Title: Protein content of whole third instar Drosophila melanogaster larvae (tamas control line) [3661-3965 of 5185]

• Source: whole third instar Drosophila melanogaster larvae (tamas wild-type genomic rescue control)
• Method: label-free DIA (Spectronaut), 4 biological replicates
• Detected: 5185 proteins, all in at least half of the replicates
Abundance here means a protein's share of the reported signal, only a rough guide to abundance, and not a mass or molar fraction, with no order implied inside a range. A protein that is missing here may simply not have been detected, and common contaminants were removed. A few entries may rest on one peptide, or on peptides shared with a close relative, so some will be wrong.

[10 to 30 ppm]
• Abhd18 Uncharacterized protein, isoform C [Q8IQI4]
• Arl1 ADP-ribosylation factor-like protein 1 [P25160]
• BcDNA:RH31685 FI20128p1 [Q8INF8]
• BVRA Trans-1,2-dihydrobenzene-1,2-diol dehydrogenase [M9PE54]
• CG12206 Glutaredoxin domain-containing cysteine-rich protein CG12206 [Q9W4S1]
• Cyp4p3 Probable cytochrome P450 4p3 [Q9V559]
• Dmel\CG33120 GH11223p [Q9VJ41]
• Dmel\CG3356 Ubiquitin-protein ligase E3C [Q9W196]
• Dmel\CG7536 LD30826p [Q9VWZ2]
• Dmel\CG7778 GH17475p [Q9VLN8]
• fw Furrowed, isoform A [Q9VYR4]
• Gprk1 G protein-coupled receptor kinase 1 [P32865]
• isoQC Glutaminyl-peptide cyclotransferase [Q86PD7]
• mRpS17 GEO07594p1 [Q9W199]
• Nup214 Nuclear pore complex protein Nup214 [Q9W1X4]
• Ppox Protoporphyrinogen oxidase [Q9VC52]
• Rcd-1 CCR4-NOT transcription complex subunit 9 [Q7JVP2]
• Saf-B Scaffold attachment factor B, isoform B [Q8IMV6]
• salt FI19428p1 [Q9V9U2]
• TM9SF2 Transmembrane 9 superfamily member [Q9VIK1]

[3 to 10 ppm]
• Alas 5-aminolevulinate synthase [O18680]
• alc 5'-AMP-activated protein kinase subunit beta-1 [A1Z7Q8]
• Alp5 Alkaline phosphatase [Q9VDG4]
• Alp9 alkaline phosphatase [Q9VRM9]
• anon-38C.22 Uncharacterized protein, isoform A [Q9W5U8]
• anon-66Db Uncharacterized protein, isoform B [M9PEJ9]
• anon-EST:fe1H12 Uncharacterized protein, isoform D [A1ZBH1]
• anon-EST:ParkEST066 RH24988p [Q9VE40]
• anon-WO0118547.410 60S ribosome subunit biogenesis protein NIP7 homolog [Q9VC28]
• AP-1sigma AP complex subunit sigma [B8A403]
• Arl2 ADP-ribosylation factor-like protein 2 [Q06849]
• AsnRS-m asparagine--tRNA ligase [Q7JZR5]
• Asun Protein asunder [Q9VEX5]
• ATP7 P-type Cu(+) transporter [Q9VYT4]
• AttC Attacin-C [Q95NH6]
• BcDNA:RE47447 RE47447p [Q9VAK3]
• Bcs1 Mitochondrial chaperone BCS1 [Q9VL22]
• BEST:CK00246 Novel acetylcholine receptor chaperone [Q8T0T9]
• Bet5 Trafficking protein particle complex subunit [Q9VA95]
• betaG IP10750p [Q1WWB7]
• bol Protein boule [Q24207]
• CanA-14F Serine/threonine-protein phosphatase 2B catalytic subunit 3 [Q9VXF1]
• Ccm3 Cerebral cavernous malformation 3 [Q9VF70]
• Cdc16 Cell division cycle 16 [Q9VCN6]
• Cftr CF transmembrane conductance regulator, isoform A [Q9VC63]
• cg Combgap, isoform M [A0A0B4LFC7]
• cg12129 LD21545p [Q7JW66]
• CG13705-PA RE67967p [Q8SX23]
• CG14100 rRNA methyltransferase 3, mitochondrial [Q9VW14]
• CG1785 Ribosome biogenesis protein NOP53 [Q9W3C2]
• CG1827 Putative N(4)-(beta-N-acetylglucosaminyl)-L-asparaginase CG1827 [Q8MR45]
• CG18512 Uncharacterized protein, isoform E [Q8IRM1]
• CG18633 FI03229p [Q0KI14]
• CG1961 apyrase [Q9VZ33]
• CG2396 FI03455p [A1Z7K2]
• CG2909 ADP-ribosylarginine hydrolase CG2909 [Q9W2W5]
• CG30041;CG30043 FXNA-like protease [Q8MKL0]
• CG3224 Zinc finger protein 593 homolog [Q9W3Y0]
• CG32669 Putative sodium-dependent multivitamin transporter [P83740]
• CG5532 Transmembrane protein 14 homolog [Q9W1K0]
• CG9112 Reticulocalbin-3 [M9PC74]
• CG9332 Glyoxylate reductase/hydroxypyruvate reductase [Q8INU6]
• CG9662 Putative oligosaccharyltransferase complex subunit CG9662 [Q9VQP9]
• chr3R_10081851_10082659.0 Serine protease gd N-terminal domain-containing protein [A0A0B4K650]
• Cht11 Chitinase 11 [Q9W3V1]
• ClC-c Chloride channel protein [Q8IQN2]
• Cog1 Conserved oligomeric Golgi complex subunit 1 [Q9VGC3]
• Cog2 Conserved oligomeric Golgi complex subunit 2 [Q9VF78]
• Coq8 Coenzyme Q8 [Q9VYI6]
• CoRest REST corepressor [Q59E36]
• Cpr66D Cuticular protein 66D [Q9VSN3]
• Csl4 Csl4 [Q9VKJ4]
• CT23878 LD30178p [Q9VAD1]
• Cyfip Cytoplasmic FMR1-interacting protein [Q9VF87]
• Cyp6a20 Probable cytochrome P450 6a20 [Q9V773]
• Cyp6u1 Probable cytochrome P450 6u1 [Q9V979]
• dco Discs overgrown protein kinase [O76324]
• DCP1 Decapping protein 1, isoform A [Q9W1H5]
• Ddx56 Probable ATP-dependent RNA helicase DDX56 [Q9VRI0]
• DmelL7 LP07116p [Q9VB94]
• Dmel\CG10062 FXNA-like protease [A0A0B4KEU8]
• Dmel\CG10237 MIP27352p [Q8INW5]
• Dmel\CG10343 GM16226p [Q9VJ60]
• Dmel\CG10898 LD28119p [Q9VGM4]
• Dmel\CG11400 GH01142p [Q7JV39]
• Dmel\CG11523 GEO05133p1 [Q9VNV2]
• Dmel\CG11550 CRAL-TRIO domain-containing protein [Q9V9V4]
• Dmel\CG11670 Uncharacterized protein, isoform F [A0A6F7RXE0]
• Dmel\CG11807 SD03973p [Q7K490]
• Dmel\CG13046 MIP24521p [Q9VV19]
• Dmel\CG13667 NADPH-dependent diflavin oxidoreductase 1 [Q9VSJ5]
• Dmel\CG13928 GH11843p [Q9W0C3]
• Dmel\CG14300 GEO11304p1 [Q59DW1]
• Dmel\CG14543 Pre-rRNA-processing protein TSR2 homolog [Q9VBI0]
• Dmel\CG15019 GEO12024p1 [Q9VZC8]
• Dmel\CG15653 FI16623p1 [Q9W2M9]
• Dmel\CG1575 LD45266p [Q9W3K4]
• Dmel\CG1582 Putative ATP-dependent RNA helicase DHX57 [Q9VZ55]
• Dmel\CG15877 IP09724p [Q9W019]
• Dmel\CG1671 LD47550p [Q7JQT9]
• Dmel\CG16953 GH12359p [Q9VDK9]
• Dmel\CG17292 GH01208p [Q7K3Z8]
• Dmel\CG17574 GEO13417p1 [A0A0B4K6Z5]
• Dmel\CG17660 GH17801p [Q9VQ34]
• Dmel\CG1774 GH08048p [Q9V9W4]
• Dmel\CG18477 LP15124p [Q7KT73]
• Dmel\CG1941 Acyltransferase [Q7JYK2]
• Dmel\CG2100 GM13341p [Q9VNH2]
• Dmel\CG2269 Uncharacterized protein, isoform B [A1Z847]
• Dmel\CG30288 RT07670p [Q8IRK6]
• Dmel\CG30457 Skin secretory protein xP2-like [A1ZAR4]
• Dmel\CG30495 NADP-retinol dehydrogenase [A0A0B4KFB3]
• Dmel\CG31769 RH26533p [Q8SZK5]
• Dmel\CG32109 RE60105p [Q9VU04]
• Dmel\CG3308 Deoxyribonuclease TATDN1 [Q9VDC1]
• Dmel\CG3589 Peroxisomal leader peptide-processing protease [Q9W106]
• Dmel\CG5376 Uncharacterized protein [Q9VCZ7]
• Dmel\CG5934 GEO08385p1 [Q9VB51]
• Dmel\CG6055 RE43931p [Q9VM07]
• Dmel\CG6310 AT03632p [Q8T4C9]
• Dmel\CG6330 GH09623p [Q9VBA0]
• Dmel\CG6686 LD23187p [Q95TU2]
• Dmel\CG6805 Uncharacterized protein, isoform B [A0A0B4K7D8]
• Dmel\CG7255 Uncharacterized protein, isoform F [Q2PDY3]
• Dmel\CG7289 LD12115p [Q9VQ60]
• Dmel\CG7290 RE65123p [Q9VW91]
• Dmel\CG7298 Chitin-binding type-2 domain-containing protein [Q9VW90]
• Dmel\CG7550 IP10160p [Q9VSD8]
• Dmel\CG7878 RNA helicase [Q7K4L8]
• Dmel\CG7882 IP16073p [Q0IGX4]
• Dmel\CG7910 AT07710p [Q9VHW0]
• Dmel\CG8160 RE23041p [Q8SZ23]
• Dmel\CG8545 LD11307p [A1Z909]
• Dmel\CG8613 RE10908p [Q5BIA9]
• Dmel\CG8664 LP09593p [Q9VX58]
• Dmel\CG9147 Uncharacterized protein, isoform A [Q9VMI0]
• Dmel\CG9578 TIP41-like protein [Q9W5W6]
• Dmel\CG9775 RE74585p [Q9VN39]
• Dmel\CG9915 Uncharacterized protein, isoform B [A8JV07]
• Doa dual-specificity kinase [A0A0B4K7Z3]
• dpa DNA replication licensing factor MCM4 [Q26454]
• Dph2 2-(3-amino-3-carboxypropyl)histidine synthase subunit 2 [Q9VFE9]
• Drice Caspase drICE [O01382]
• Drip Aquaporin [Q9V5Z7]
• drpr Protein draper [Q9W0A0]
• Dyb Dystrobrevin [A0A0B4K6Z2]
• Dys Dystrophin, isoforms A/C/F/G/H [Q9VDW6]
• Dysb Dysbindin protein homolog [Q9VVT5]
• eas Ethanolamine kinase [P54352]
• Edc3 Enhancer of mRNA-decapping protein 3 [Q9VVI2]
• EG:39E1.2 Protein KTI12 homolog [O46079]
• EG:63B12.11 GEO02601p1 [Q9W551]
• Egfr Receptor protein-tyrosine kinase [Q8MLW0]
• Eip63E cyclin-dependent kinase [M9PE01]
• ema Protein CLEC16A homolog [Q9VEV4]
• EP(2)2618 polynucleotide adenylyltransferase [A0A4P7V9T9]
• Fak Focal adhesion kinase, isoform D [B7YZL9]
• FBpp0074674 FI21813p1 [Q9VW70]
• fh Frataxin homolog, mitochondrial [Q9W385]
• fl(2)d Pre-mRNA-splicing regulator female-lethal(2)D [Q9Y091]
• fliI Protein flightless-1 [Q24020]
• Fur1 Furin-like protease 1, isoforms 1/1-X/2 [P26016]
• Glug Uncharacterized protein, isoform B [A0A0B4KGW3]
• Glyctk Glycerate kinase [Q9VQC4]
• GM10035 Uncharacterized protein, isoform D [A8Y582]
• Gmap Golgi microtubule-associated protein, isoform D [A0A4D6K5M0]
• GPHR Golgi pH regulator [Q3ZAN1]
• grh Protein grainyhead [P13002]
• GstD8 Glutathione S transferase D8 [Q9VG92]
• Gtpbp2 Uncharacterized protein, isoform B [Q86BS2]
• Helz Helicase with zinc finger, isoform B [Q9VUH9]
• Hem Membrane-associated protein Hem [P55162]
• Hpr1 Hpr1 [Q9VNI8]
• Hydr1 Alpha/beta hydrolase 1, isoform A [A1Z7Q7]
• I-2 Inhibitor-2, isoform B [A8JNP7]
• IKKbeta Inhibitor of nuclear factor kappa-B kinase subunit beta [Q9VEZ5]
• IleRS-m isoleucine--tRNA ligase [Q9VUY4]
• ImpL2 Neural/ectodermal development factor IMP-L2 [Q09024]
• indra Zinc finger protein indra [Q8IRH5]
• IntS3 Integrator complex subunit 3 [Q7PLS8]
• Jon44E Jonah 44E, isoform A [Q7JX43]
• Kcmf1 E3 ubiquitin-protein ligase Kcmf1 [Q95RX5]
• KdelR ER lumen protein-retaining receptor [O76767]
• kermit GH21964p [Q7JX82]
• Khk RE49431p [Q9VW84]
• l(1)G0196 Inositol hexakisphosphate and diphosphoinositol-pentakisphosphate kinase [Q9VR59]
• lace serine C-palmitoyltransferase [Q9V3F2]
• Lamtor1 Ragulator complex protein LAMTOR1 [Q9VW73]
• lectin-24Db HL05328p [Q9VQX3]
• Liprin-beta AT31531p [Q9VU88]
• LRP1 LDL receptor protein 1, isoform F [A0A0B4KFD1]
• mad2 Mitotic spindle assembly checkpoint protein MAD2A [Q9VRQ2]
• mahj Protein mahjong [Q9W2F2]
• Mal-A8 alpha-glucosidase [A1Z7F3]
• Map60 LD02709p [Q7K180]
• mats MOB kinase activator-like 1 [Q95RA8]
• mdy O-acyltransferase [Q960U8]
• MED8 Mediator of RNA polymerase II transcription subunit 8 [A1ZBT5]
• meigo Solute carrier family 35 member B1 homolog [Q9VDD7]
• MetRS-m Methionine--tRNA ligase, mitochondrial [Q9VFL5]
• Mic10a MICOS complex subunit MIC10 [Q9VY65]
• MICU1 Calcium uptake protein 1 homolog, mitochondrial [A2VEI2]
• mindy3 Ubiquitin carboxyl-terminal hydrolase MINDY-3 homolog [Q9VWN5]
• mlt GH13040p [Q7K549]
• Mon1 Vacuolar fusion protein MON1 homolog [Q9VR38]
• mon2 Protein MON2 homolog [Q9VLT1]
• mPges2 FI02878p [Q9V420]
• Mrp4 Multidrug resistance protein 4 [Q9VGM1]
• mRpL36 Ribosomal protein [Q9I7Q9]
• mRpL45 Large ribosomal subunit protein mL45 [Q9VCX3]
• mRpS14 28S ribosomal protein S14, mitochondrial [Q9VWI3]
• mrva Lysosomal dipeptide transporter MFSD1 [Q9VS47]
• mthl12 Probable G-protein coupled receptor Mth-like 12 [P83119]
• MTPAP Poly(A) RNA polymerase, mitochondrial [O46102]
• mTTF Transcription termination factor, mitochondrial [Q9V3F3]
• Muc11A Mucin 11A [X2JBD0]
• Mvl Protein Malvolio [P49283]
• Naa20A N-alpha-acetyltransferase 20 [M9PI14]
• NC2beta Protein Dr1 [Q9VJQ5]
• Nct Nicastrin [Q9VC27]
• NdufAF3 NADH dehydrogenase [ubiquinone] 1 alpha subcomplex assembly factor 3 [Q9W1H9]
• Nepl19 Neprilysin-like 19 [Q9VAS1]
• Npc2c Niemann-Pick type C-2c [Q9VH31]
• Nup205 Nuclear pore complex protein Nup205 [Q8IQV9]
• Nup44A Nucleoporin seh1 [Q7K2X8]
• Ocrl EG:86E4.5 protein [O46094]
• Orp8 Oxysterol-binding protein [A0A0B4JCZ0]
• OtopLa Otopetrin-like a, isoform A [Q9W4A6]
• p38a Mitogen-activated protein kinase p38a [O62618]
• Patj Patj homolog [Q9NB04]
• Patronin Patronin [A1ZAU8]
• Pdss2 Decaprenyl diphosphate synthase subunit 2, isoform A [Q9VP87]
• Pex16 Peroxisomal membrane protein PEX16 [Q9VPB9]
• Pex5 Peroxisomal targeting signal 1 receptor [O46085]
• Pi3K59F Phosphatidylinositol 3-kinase catalytic subunit type 3 [Q9W1M7]
• Pi4KIIIalpha Phosphatidylinositol 4-kinase alpha [M9PDM4]
• PIG-O GPI ethanolamine phosphate transferase 3, catalytic subunit [A1ZB84]
• PIG-X Phosphatidylinositol-glycan biosynthesis class X protein [A0A0B4LES9]
• pins LD33695p [Q9VB22]
• Polr2L DNA-directed RNA polymerases I, II, and III subunit RPABC5 [Q9VC49]
• Prat Amidophosphoribosyltransferase [Q27601]
• ProRS-m Probable proline--tRNA ligase, mitochondrial [Q9VZY9]
• Prp31 U4/U6 small nuclear ribonucleoprotein Prp31 [Q9VUM1]
• Psn Presenilin homolog [O02194]
• pths ATP-dependent RNA helicase DDX47 [Q9VIF6]
• QC Glutaminyl-peptide cyclotransferase [Q9VRQ9]
• Rab3-GAP Rab3 GTPase-activating protein non-catalytic subunit [Q9VKB9]
• Rbf Retinoblastoma family protein [Q24472]
• Rcd5 GH01794p [Q9VZJ3]
• Rel Nuclear factor NF-kappa-B p110 subunit [Q94527]
• RfC3 Activator 1 subunit 5 [Q9VKW3]
• rho-7 Presenilins-associated rhomboid-like protein, mitochondrial [A1Z8R8]
• RNaseX25 Ribonuclease X25 [Q9VSC3]
• RNaseZ Ribonuclease Z, mitochondrial [Q8MKW7]
• Rnp4F RNA-binding protein 4F [Q9W4D2]
• row Relative of woc, isoform C [A0A0B4KER0]
• Rrp45 Exosome complex component RRP45 [Q8T4A9]
• RtGEF Rho-type guanine nucleotide exchange factor, isoform D [A8DZ20]
• sbr Nuclear RNA export factor 1 [Q9U1H9]
• SCCRO4 DCN1-like protein 4 [Q9VWB1]
• Sec71 LD29171p [Q9VJW1]
• Sf3b2 LD45152p [Q9VQK7]
• Sin3A Paired amphipathic helix protein Sin3a [A0A0B4K765]
• Sirt4 NAD-dependent protein deacylase Sirt4 [Q8IRR5]
• Slik Sterile20-like kinase, isoform F [B7YZQ1]
• sm Smooth, isoform O [A0A0B4K7B0]
• Smyd4-4 Protein-lysine N-methyltransferase SMYD4 [Q7KMH5]
• Snapin SNAPIN protein homolog [Q9VQF9]
• SP1029 Aminopeptidase [Q0KI00]
• Spar Uncharacterized protein, isoform B [M9PDX2]
• Spn31A MIP05602p [Q9VL44]
• spoon RE73736p [Q7KVW1]
• Spx Splicing factor 3B subunit 4 [Q9W424]
• SRPK non-specific serine/threonine protein kinase [A0A0B4KF69]
• Start1 Steroidogenic acute regulatory protein-like [Q9W145]
• Surf1 SURF1-like protein [Q9U4F3]
• syd JNK-interacting protein 3 [M9PBV5]
• Syx8 Syntaxin 8 [Q9VV76]
• t Beta-alanyl-dopamine/carcinine hydrolase [Q9W369]
• Takl2 FI16976p1 [Q9VCV0]
• Tcs5 non-specific serine/threonine protein kinase [Q9VRJ6]
• tho2 THO complex subunit 2 [E2QCS8]
• Tim10 Mitochondrial import inner membrane translocase subunit Tim10 [Q9W2D6]
• Tim9b Mitochondrial import inner membrane translocase subunit Tim10B [Q9Y0V3]
• Tmx3 LD24073p [Q961B9]
• Trmt6 tRNA (adenine(58)-N(1))-methyltransferase non-catalytic subunit TRM6 [Q8MS69]
• Trpml SD02261p [Q9VW35]
• Tsp GH27479p [Q8T0I9]
• Tsp42Eg Tetraspanin [Q7JWP5]
• Tsp96F Tetraspanin [A0A0B4KH03]
• Tsr1 Pre-rRNA-processing protein TSR1 homolog [Q9VP47]
• Ttd14 TRPL translocation defect protein 14 [Q7K556]
• TwdlK TweedleK [Q9VBD7]
• Ube4B Ubiquitin conjugation factor E4 B [Q9VK44]
• Ublcp1 Ubiquitin-like domain-containing CTD phosphatase 1 [Q9XZ16]
• Ufd4 E3 ubiquitin-protein ligase Ufd4 [Q9VL06]
• Ugt36A1 IP04436p [Q9VQT0]
• Ugt37B1 RE52038p [Q9VMG1]
• Upf3 FI21285p1 [Q9W1H3]
• vanin-like Vanin-like protein 1 [Q9NFP1]
• Veneno Veneno [Q9VHR5]
• Wnk Serine/threonine-protein kinase Wnk [M9PGC5]
• Yqy SD10554p [Q9VWJ0]
• Zfrp8 Zinc finger protein RP-8, isoform A [Q9W1A3]
• Zip99C Zinc transporter ZIP13 homolog [Q9VAF0]